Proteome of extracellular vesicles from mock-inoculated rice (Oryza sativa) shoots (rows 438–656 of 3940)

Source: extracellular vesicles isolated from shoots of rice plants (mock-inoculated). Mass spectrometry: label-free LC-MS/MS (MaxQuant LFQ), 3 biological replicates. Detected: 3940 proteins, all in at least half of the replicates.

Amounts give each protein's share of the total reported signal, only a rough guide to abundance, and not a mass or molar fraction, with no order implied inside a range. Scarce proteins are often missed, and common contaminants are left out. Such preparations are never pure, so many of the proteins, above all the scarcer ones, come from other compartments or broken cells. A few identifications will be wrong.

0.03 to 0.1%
{"gene": "ABCG53", "protein id": "A3BXL8", "name": "ABC transporter G family member 53"}
{"gene": "ACLA-3", "protein id": "Q2QNG7", "name": "ATP-citrate synthase alpha chain protein 3"}
{"gene": "APX4", "protein id": "Q6ZJJ1", "name": "Probable L-ascorbate peroxidase 4, peroxisomal"}
{"gene": "AT9", "protein id": "Q9LGQ6", "name": "Acyl transferase 9"}
{"gene": "BAS1", "protein id": "Q6ER94", "name": "2-Cys peroxiredoxin BAS1, chloroplastic"}
{"gene": "CGTb", "protein id": "Q5VME5", "name": "Glycosyltransferase"}
{"gene": "CHI", "protein id": "Q84T92", "name": "Chalcone--flavanone isomerase"}
{"gene": "Cht5", "protein id": "Q7Y1Z0", "name": "Chitinase 5"}
{"gene": "CML1", "protein id": "Q8S1Y9", "name": "Calmodulin-like protein 1"}
{"gene": "CML13", "protein id": "Q7F0J0", "name": "Probable calcium-binding protein CML13"}
{"gene": "CPK20", "protein id": "Q84SL0", "name": "Calcium-dependent protein kinase 20"}
{"gene": "dip3", "protein id": "Q5WMX0", "name": "DIP3"}
{"gene": "FAAH", "protein id": "Q0JFH7", "name": "Fatty acid amide hydrolase"}
{"gene": "FOR1", "protein id": "Q8GT95", "name": "Polygalacturonase inhibitor 1"}
{"gene": "GBP", "protein id": "Q9SDK4", "name": "GTP-binding protein"}
{"gene": "GF14D", "protein id": "Q2R2W2", "name": "14-3-3-like protein GF14-D"}
{"gene": "GRXC6", "protein id": "P55142", "name": "Glutaredoxin-C6"}
{"gene": "GSTF2", "protein id": "O82451", "name": "Probable glutathione S-transferase GSTF2"}
{"gene": "HXK6", "protein id": "Q8LQ68", "name": "Hexokinase-6"}
{"gene": "IRL4", "protein id": "Q6Z8P4", "name": "Plant intracellular Ras-group-related LRR protein 4"}
{"gene": "KIN14L", "protein id": "B9FS74", "name": "Kinesin-like protein KIN-14L"}
{"gene": "KOB1", "protein id": "Q40648", "name": "Probable voltage-gated potassium channel subunit beta"}
{"gene": "LOC_Os03g03600", "protein id": "Q8S5V0", "name": "Fasciclin-like arabinogalactan protein 8, putative, expressed"}
{"gene": "LOC_Os03g07100", "protein id": "Q10R96", "name": "Os03g0167000 protein"}
{"gene": "LOC_Os03g18570", "protein id": "Q10MS5", "name": "40S ribosomal protein S7"}
{"gene": "LOC_Os03g21540", "protein id": "Q10LW0", "name": "non-specific serine/threonine protein kinase"}
{"gene": "LOC_Os03g29770", "protein id": "Q852G4", "name": "EF hand family protein, expressed"}
{"gene": "LOC_Os03g40180", "protein id": "Q8H8S1", "name": "Ribosomal protein L15"}
{"gene": "LOC_Os03g55150", "protein id": "Q9AUW3", "name": "Eukaryotic translation initiation factor 5A"}
{"gene": "LOC_Os03g59020", "protein id": "Q75HJ3", "name": "CCT-theta"}
{"gene": "LOC_Os03g59300", "protein id": "Q84M59", "name": "Expressed protein"}
{"gene": "LOC_Os10g28120", "protein id": "Q7XEL9", "name": "Chitinase 1, putative, expressed"}
{"gene": "LOC_Os10g36000", "protein id": "Q337E7", "name": "Os10g0503800 protein"}
{"gene": "LOC_Os10g39440", "protein id": "Q336W8", "name": "Hexose transporter, putative, expressed"}
{"gene": "LOC_Os10g42110", "protein id": "Q8S7N5", "name": "non-specific serine/threonine protein kinase"}
{"gene": "LOC_Os11g21990", "protein id": "Q2R678", "name": "Expressed protein"}
{"gene": "LOC_Os11g41610", "protein id": "Q7XZX4", "name": "40S ribosomal protein S29, putative, expressed"}
{"gene": "LOC_Os11g45050", "protein id": "Q2QZS0", "name": "NB-ARC domain containing protein, expressed"}
{"gene": "LOC_Os12g36640", "protein id": "Q2QNV2", "name": "Fiber protein Fb19, putative, expressed"}
{"gene": "LOC_Os12g37650", "protein id": "Q2QNJ0", "name": "Expressed protein"}
{"gene": "LOC_Os12g38140", "protein id": "Q2QND9", "name": "Expressed protein"}
{"gene": "MSBP1", "protein id": "Q9FVZ7", "name": "Membrane steroid-binding protein 1"}
{"gene": "NAD9", "protein id": "Q35322", "name": "NADH dehydrogenase [ubiquinone] iron-sulfur protein 3"}
{"gene": "OJ1528D07.7", "protein id": "Q9SNK3", "name": "Glyceraldehyde-3-phosphate dehydrogenase"}
{"gene": "Os01g0600000", "protein id": "Q0JLH6", "name": "Os01g0600000 protein"}
{"gene": "Os01g0655800", "protein id": "Q0JKR1", "name": "Long-chain-fatty-acid--CoA ligase"}
{"gene": "Os01g0739000", "protein id": "Q5JNL6", "name": "Mitochondrial processing peptidase"}
{"gene": "Os01g0750000", "protein id": "Q94J09", "name": "GTP-binding protein GTP1"}
{"gene": "Os01g0822900", "protein id": "Q5QM60", "name": "Non-specific lipid-transfer protein"}
{"gene": "Os01g0889900", "protein id": "Q8LQH1", "name": "Receptor-like serine/threonine-protein kinase"}
{"gene": "Os02g0146700", "protein id": "Q6Z2Z3", "name": "26S proteasome non-ATPase regulatory subunit 2 homolog"}
{"gene": "Os02g0332200", "protein id": "Q6YUK5", "name": "T-complex protein 1 subunit delta"}
{"gene": "Os02g0589400", "protein id": "Q6YY41", "name": "Glycosyltransferase"}
{"gene": "Os02g0595700", "protein id": "Q6ZI53", "name": "Elongation factor Tu"}
{"gene": "Os02g0686400", "protein id": "Q6ZHC3", "name": "aspartate--tRNA ligase"}
{"gene": "Os02g0793700", "protein id": "Q6K680", "name": "Os02g0793700 protein"}
{"gene": "Os03g0281600", "protein id": "Q0DSY0", "name": "P-type Ca(2+) transporter"}
{"gene": "Os03g0355600", "protein id": "Q0DRT9", "name": "Os03g0355600 protein"}
{"gene": "Os03g0800700", "protein id": "Q851R5", "name": "Thioredoxin H2-2"}
{"gene": "Os04g0310500", "protein id": "B7E914", "name": "Os04g0310500 protein"}
{"gene": "Os04g0338000", "protein id": "Q7XT99", "name": "Probable aldo-keto reductase 2"}
{"gene": "Os04g0350100", "protein id": "P0C579", "name": "Cysteine proteinase inhibitor 10"}
{"gene": "Os04g0452000", "protein id": "Q7XQU7", "name": "Probable protein phosphatase 2C 41"}
{"gene": "Os04g0613600", "protein id": "Q7XIK5", "name": "Os04g0613600 protein"}
{"gene": "Os04g0663100", "protein id": "A0A0P0WG85", "name": "Os04g0663100 protein"}
{"gene": "Os04g0679400", "protein id": "A3AYP1", "name": "Os04g0679400 protein"}
{"gene": "Os05g0123200", "protein id": "Q75L83", "name": "Os05g0123200 protein"}
{"gene": "Os05g0132100", "protein id": "A0A0P0WHI7", "name": "4-coumarate--CoA ligase"}
{"gene": "Os05g0157200", "protein id": "Q75M01", "name": "Os05g0157200 protein"}
{"gene": "Os05g0176000", "protein id": "B7FA85", "name": "Os05g0176000 protein"}
{"gene": "Os05g0209600", "protein id": "Q75IK4", "name": "Os05g0209600 protein"}
{"gene": "Os05g0301700", "protein id": "Q0DJC3", "name": "Os05g0301700 protein"}
{"gene": "Os05g0302700", "protein id": "Q0DJC0", "name": "ADP/ATP translocase"}
{"gene": "Os05g0350500", "protein id": "Q5W6H1", "name": "ERBB-3 BINDING PROTEIN 1"}
{"gene": "Os05g0400400", "protein id": "Q0DIC9", "name": "Complex III subunit 9"}
{"gene": "Os05g0401100", "protein id": "Q6ATY4", "name": "UPF0603 protein Os05g0401100, chloroplastic"}
{"gene": "Os05g0445500", "protein id": "A0A0P0WMY2", "name": "Os05g0445500 protein"}
{"gene": "Os05g0516800", "protein id": "Q75II9", "name": "Os05g0516800 protein"}
{"gene": "Os05g0565000", "protein id": "Q6AUF5", "name": "60S ribosomal protein L18a"}
{"gene": "Os05g0590000", "protein id": "Q6I5E1", "name": "Os05g0590000 protein"}
{"gene": "Os06g0113150", "protein id": "A0A0P0WRG1", "name": "Os06g0113150 protein"}
{"gene": "Os06g0133800", "protein id": "Q0DEU8", "name": "transketolase"}
{"gene": "Os06g0223800", "protein id": "A0A0N7KLS7", "name": "Os06g0223800 protein"}
{"gene": "Os06g0246000", "protein id": "Q654W0", "name": "G-box binding protein"}
{"gene": "Os06g0306600", "protein id": "Q5Z4C9", "name": "Os06g0306600 protein"}
{"gene": "Os06g0571400", "protein id": "Q5Z627", "name": "Elongation factor 1-gamma 3"}
{"gene": "Os06g0676700", "protein id": "Q653V4", "name": "alpha-glucosidase"}
{"gene": "Os06g0728600", "protein id": "A0A0P0X1C3", "name": "Os06g0728600 protein"}
{"gene": "Os06g0731800", "protein id": "Q5Z402", "name": "Clathrin light chain 2"}
{"gene": "Os07g0229900", "protein id": "Q8H2J8", "name": "40S ribosomal protein S12"}
{"gene": "Os07g0262200", "protein id": "Q7EYR6", "name": "Prohibitin"}
{"gene": "Os07g0496000", "protein id": "Q8H4Q9", "name": "Os07g0496000 protein"}
{"gene": "Os07g0575900", "protein id": "Q6ZLA9", "name": "Os07g0575900 protein"}
{"gene": "Os08g0103500", "protein id": "Q69U53", "name": "Os08g0103500 protein"}
{"gene": "Os08g0114300", "protein id": "Q6YXT5", "name": "L-gulonolactone oxidase"}
{"gene": "Os08g0116500", "protein id": "Q69UI8", "name": "Os08g0116500 protein"}
{"gene": "Os08g0141300", "protein id": "Q6YZ10", "name": "Os08g0141300 protein"}
{"gene": "Os08g0355400", "protein id": "Q6Z5Z5", "name": "Os08g0355400 protein"}
{"gene": "Os08g0439100", "protein id": "Q6Z9J1", "name": "Os08g0439100 protein"}
{"gene": "Os08g0459700", "protein id": "Q6Z964", "name": "Germin-like protein 8-13"}
{"gene": "Os08g0519400", "protein id": "Q6ZBK6", "name": "Os08g0519400 protein"}
{"gene": "Os08g0525600", "protein id": "Q7F1F2", "name": "peptidylprolyl isomerase"}
{"gene": "Os09g0501200", "protein id": "B7E905", "name": "Os09g0501200 protein"}
{"gene": "Os09g0533600", "protein id": "Q69SG8", "name": "non-specific serine/threonine protein kinase"}
{"gene": "Os10g0462900", "protein id": "Q8H903", "name": "60 kDa chaperonin"}
{"gene": "Os11g0175900", "protein id": "Q0IU89", "name": "Os11g0175900 protein"}
{"gene": "Os11g0455800", "protein id": "A0A0P0Y248", "name": "Serine hydroxymethyltransferase"}
{"gene": "Os11g0673200", "protein id": "A0A0P0Y573", "name": "Os11g0673200 protein"}
{"gene": "PAE1", "protein id": "Q9LSU1", "name": "Proteasome subunit alpha type-5"}
{"gene": "PAL", "protein id": "P14717", "name": "Phenylalanine ammonia-lyase"}
{"gene": "PDC2", "protein id": "Q10MW3", "name": "Pyruvate decarboxylase 2"}
{"gene": "prx125", "protein id": "Q7XHB3", "name": "Peroxidase"}
{"gene": "prx16", "protein id": "Q9AS12", "name": "Peroxidase"}
{"gene": "PRXIIC", "protein id": "Q9FR35", "name": "Peroxiredoxin-2C"}
{"gene": "RPL39B/RPL39A/RPL39C", "protein id": "P51426", "name": "Large ribosomal subunit protein eL39y"}
{"gene": "RPS7", "protein id": "Q8LJU5", "name": "Small ribosomal subunit protein eS7"}
{"gene": "SERK2", "protein id": "Q7XV05", "name": "LRR receptor kinase SERK2"}
{"gene": "SUS7", "protein id": "Q7XNX6", "name": "Sucrose synthase 7"}
{"gene": "TUBB1", "protein id": "Q43594", "name": "Tubulin beta-1 chain"}
{"gene": "UXS-3", "protein id": "Q8W3J0", "name": "UDP-glucuronate decarboxylase"}

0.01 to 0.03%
{"gene": "ACC2", "protein id": "B9FK36", "protein name": "Acetyl-CoA carboxylase 2"}
{"gene": "ACT1", "protein id": "Q10DV7", "protein name": "Actin-1"}
{"gene": "ACT7", "protein id": "P0C540", "protein name": "Actin-7"}
{"gene": "BSK1-2", "protein id": "Q336V9", "protein name": "Serine/threonine-protein kinase BSK1-2"}
{"gene": "CAD8C", "protein id": "Q6ERW7", "protein name": "Probable cinnamyl alcohol dehydrogenase 8C"}
{"gene": "CERK1", "protein id": "A0A0P0XII1", "protein name": "Chitin elicitor receptor kinase 1"}
{"gene": "DHAR1", "protein id": "Q65XA0", "protein name": "Probable glutathione S-transferase DHAR1, cytosolic"}
{"gene": "GLO1", "protein id": "Q10CE4", "protein name": "Glycolate oxidase 1"}
{"gene": "GME-1", "protein id": "A3C4S4", "protein name": "GDP-mannose 3,5-epimerase 1"}
{"gene": "LOC_Os03g42220", "protein id": "Q6AV23", "protein name": "T-complex protein 1 subunit beta"}
{"gene": "LOC_Os03g50070", "protein id": "Q10E47", "protein name": "Expressed protein"}
{"gene": "LOC_Os03g59220", "protein id": "Q84M34", "protein name": "Cytochrome b-c1 complex subunit 7"}
{"gene": "LOC_Os03g62010", "protein id": "Q75LJ9", "protein name": "Harpin-induced protein 1 containing protein, expressed"}
{"gene": "LOC_Os03g62180", "protein id": "Q851M7", "protein name": "Receptor-like serine/threonine-protein kinase"}
{"gene": "LOC_Os10g29620", "protein id": "Q337X4", "protein name": "non-specific serine/threonine protein kinase"}
{"gene": "LOC_Os11g02630", "protein id": "Q2QYI6", "protein name": "Expressed protein"}
{"gene": "LOC_Os11g18570", "protein id": "Q2R6X3", "protein name": "Cytochrome P450 family protein, expressed"}
{"gene": "LOC_Os12g29550", "protein id": "Q2QQX3", "protein name": "Expressed protein"}
{"gene": "orfB", "protein id": "Q8HCQ9", "protein name": "H(+)-transporting two-sector ATPase"}
{"gene": "Os01g0104400", "protein id": "Q9FTY4", "protein name": "Os01g0104400 protein"}
{"gene": "Os01g0168200", "protein id": "Q9AS75", "protein name": "Thioredoxin H4-1"}
{"gene": "Os01g0283100", "protein id": "Q5N7E8", "protein name": "Os01g0283100 protein"}
{"gene": "Os01g0293900", "protein id": "A0A0N7KCT0", "protein name": "Os01g0293900 protein"}
{"gene": "Os01g0531500", "protein id": "A2ZTZ7", "protein name": "Os01g0531500 protein"}
{"gene": "Os01g0653800", "protein id": "Q5VPC8", "protein name": "Os01g0653800 protein"}
{"gene": "Os01g0926300", "protein id": "Q5JK10", "protein name": "Os01g0926300 protein"}
{"gene": "Os02g0162200", "protein id": "A0A0P0VFA0", "protein name": "Os02g0162200 protein"}
{"gene": "Os02g0167700", "protein id": "Q6H4V4", "protein name": "Cullin-associated NEDD8-dissociated protein 1"}
{"gene": "Os02g0218200", "protein id": "Q6Z6L4", "protein name": "Aminopeptidase M1-A"}
{"gene": "Os02g0448400", "protein id": "Q6ETC4", "protein name": "Os02g0448400 protein"}
{"gene": "Os02g0508000", "protein id": "Q6K2G7", "protein name": "Os02g0508000 protein"}
{"gene": "Os02g0520800", "protein id": "Q6H4M9", "protein name": "Cytochrome b-c1 complex subunit Rieske, mitochondrial"}
{"gene": "Os02g0616100", "protein id": "Q6K8U3", "protein name": "Os02g0616100 protein"}
{"gene": "Os02g0644100", "protein id": "Q6H660", "protein name": "Os02g0644100 protein"}
{"gene": "Os02g0710900", "protein id": "Q6ZFX8", "protein name": "Os02g0710900 protein"}
{"gene": "Os02g0721700", "protein id": "Q6Z662", "protein name": "Os02g0721700 protein"}
{"gene": "Os02g0794700", "protein id": "Q6K669", "protein name": "Leucine aminopeptidase 2, chloroplastic"}
{"gene": "Os02g0815000", "protein id": "A0A0P0VR59", "protein name": "Os02g0815000 protein"}
{"gene": "Os03g0112101", "protein id": "A0A0P0VSF7", "protein name": "Os03g0112101 protein"}
{"gene": "Os03g0776000", "protein id": "P42862", "protein name": "Glucose-6-phosphate isomerase, cytosolic A"}
{"gene": "Os04g0131900", "protein id": "Q7XRN9", "protein name": "sterol 3beta-glucosyltransferase"}
{"gene": "Os04g0281900", "protein id": "Q0JEF7", "protein name": "CASP-like protein 2A1"}
{"gene": "Os04g0394200", "protein id": "Q7XVM2", "protein name": "dihydrolipoyllysine-residue succinyltransferase"}
{"gene": "Os04g0447800", "protein id": "Q7XV18", "protein name": "Glutamate decarboxylase"}
{"gene": "Os04g0473400", "protein id": "Q7XR19", "protein name": "60S ribosomal protein L6"}
{"gene": "Os04g0485300", "protein id": "Q7X7I6", "protein name": "Glucose-6-phosphate 1-dehydrogenase"}
{"gene": "Os04g0614650", "protein id": "A0A0P0WEZ7", "protein name": "Os04g0614650 protein"}
{"gene": "Os04g0650000", "protein id": "P25776", "protein name": "Oryzain alpha chain"}
{"gene": "Os04g0685600", "protein id": "A0A0N7KJY7", "protein name": "Exocyst subunit Exo70 family protein"}
{"gene": "Os05g0103200", "protein id": "Q75M32", "protein name": "Peptidyl-prolyl cis-trans isomerase"}
{"gene": "Os05g0108800", "protein id": "P49100", "protein name": "Cytochrome b5"}
{"gene": "Os05g0116000", "protein id": "Q65XA1", "protein name": "Os05g0116000 protein"}
{"gene": "Os05g0227600", "protein id": "Q84PC5", "protein name": "Os05g0227600 protein"}
{"gene": "Os05g0399100", "protein id": "Q688M9", "protein name": "Os05g0399100 protein"}
{"gene": "Os05g0501400", "protein id": "Q60EJ2", "protein name": "Receptor-like serine/threonine-protein kinase"}
{"gene": "Os05g0508300", "protein id": "Q6L4X7", "protein name": "Os05g0508300 protein"}
{"gene": "Os05g0508500", "protein id": "Q6L4X5", "protein name": "Phloem sap 13 kDa protein 1"}
{"gene": "Os05g0509200", "protein id": "Q6L4W7", "protein name": "Os05g0509200 protein"}
{"gene": "Os05g0549000", "protein id": "Q0DG77", "protein name": "Os05g0549000 protein"}
{"gene": "Os05g0595400", "protein id": "Q5TKF4", "protein name": "Nucleoside diphosphate kinase"}
{"gene": "Os06g0104300", "protein id": "Q9LX04", "protein name": "Os06g0104300 protein"}
{"gene": "Os06g0646500", "protein id": "Q67W57", "protein name": "Os06g0646500 protein"}
{"gene": "Os07g0145400", "protein id": "Q7EYF8", "protein name": "non-specific serine/threonine protein kinase"}
{"gene": "Os07g0175600", "protein id": "Q8H567", "protein name": "Os07g0175600 protein"}
{"gene": "Os07g0188800", "protein id": "Q6Z4E4", "protein name": "methylmalonate-semialdehyde dehydrogenase (CoA acylating)"}
{"gene": "Os07g0201100", "protein id": "Q6Z382", "protein name": "Coatomer subunit gamma-2"}
{"gene": "Os07g0540100", "protein id": "Q7XHL0", "protein name": "Os07g0540100 protein"}
{"gene": "Os07g0628700", "protein id": "Q0D4F7", "protein name": "Os07g0628700 protein"}
{"gene": "Os07g0642200", "protein id": "Q8GS76", "protein name": "Os07g0642200 protein"}
{"gene": "Os08g0120500", "protein id": "A0A0P0XB48", "protein name": "Os08g0120500 protein"}
{"gene": "Os08g0139200", "protein id": "Q6ZKI0", "protein name": "NAD(P)H dehydrogenase (quinone)"}
{"gene": "Os08g0230200", "protein id": "A0A0P0XDG3", "protein name": "Os08g0230200 protein"}
{"gene": "Os08g0318500", "protein id": "Q69PQ1", "protein name": "Exocyst complex component Sec8"}
{"gene": "Os08g0382400", "protein id": "Q6YW78", "protein name": "peptidylprolyl isomerase"}
{"gene": "Os08g0524400", "protein id": "Q84QW4", "protein name": "Os08g0524400 protein"}
{"gene": "Os08g0525700", "protein id": "Q84QV5", "protein name": "Os08g0525700 protein"}
{"gene": "Os09g0115400", "protein id": "Q6YYV1", "protein name": "Polyadenylate-binding protein"}
{"gene": "Os09g0446800", "protein id": "Q67UE5", "protein name": "Formate--tetrahydrofolate ligase"}
{"gene": "Os09g0484200", "protein id": "Q0J0T7", "protein name": "Os09g0484200 protein"}
{"gene": "Os09g0553900", "protein id": "Q0IZR7", "protein name": "Os09g0553900 protein"}
{"gene": "Os10g0492000", "protein id": "A0A0P0XWA7", "protein name": "Os10g0492000 protein"}
{"gene": "Os10g0493600", "protein id": "Q9FXT4", "protein name": "Alpha-galactosidase"}
{"gene": "Os11g0189600", "protein id": "H2KWF1", "protein name": "Parkeol synthase"}
{"gene": "Os11g0275500", "protein id": "Q53Q89", "protein name": "Os11g0275500 protein"}
{"gene": "Os11g0291500", "protein id": "Q0IT92", "protein name": "Os11g0291500 protein"}
{"gene": "Os12g0640600", "protein id": "A0A0P0YD24", "protein name": "carotenoid 9,10-dioxygenase"}
{"gene": "PAF1", "protein id": "P52428", "protein name": "Proteasome subunit alpha type-1"}
{"gene": "PDIL5-2", "protein id": "Q0JD42", "protein name": "Protein disulfide isomerase-like 5-2"}
{"gene": "PIP2-7", "protein id": "Q651D5", "protein name": "Probable aquaporin PIP2-7"}
{"gene": "PL10B", "protein id": "Q6Z4K6", "protein name": "DEAD-box ATP-dependent RNA helicase 52B"}
{"gene": "prx45", "protein id": "Q5U1P8", "protein name": "Peroxidase"}
{"gene": "RPS21", "protein id": "P35687", "protein name": "Small ribosomal subunit protein eS21"}
{"gene": "SC34", "protein id": "Q0ITS8", "protein name": "Large ribosomal subunit protein uL16z"}
{"gene": "SEC10", "protein id": "Q2QV94", "protein name": "Exocyst complex component 5"}
{"gene": "SODCC1", "protein id": "Q0DRV6", "protein name": "Superoxide dismutase [Cu-Zn] 1"}
{"gene": "TRXM", "protein id": "Q9ZP20", "protein name": "Thioredoxin M5, chloroplastic"}
{"gene": "TUBB6", "protein id": "Q76FS3", "protein name": "Tubulin beta-6 chain"}
{"gene": "XTH8", "protein id": "Q76BW5", "protein name": "Xyloglucan endotransglycosylase/hydrolase protein 8"}
{"gene": "YCHF1", "protein id": "Q6Z1J6", "protein name": "Obg-like ATPase 1"}